Gallus gallus AFAP1, Actin filament-associated protein 1

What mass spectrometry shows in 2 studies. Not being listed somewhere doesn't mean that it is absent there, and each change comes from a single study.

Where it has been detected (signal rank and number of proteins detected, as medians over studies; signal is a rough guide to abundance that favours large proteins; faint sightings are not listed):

brain — rank 2800 of 6300 (1 study)
chondrogenic micromass culture — rank 3400 of 5900 (1 study)

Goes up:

chondrogenic micromass cultures from chicken embryonic limb bud chondroprogenitor cells; day 15 vs day 1 of chondrogenic culture: 2.1× (n=3)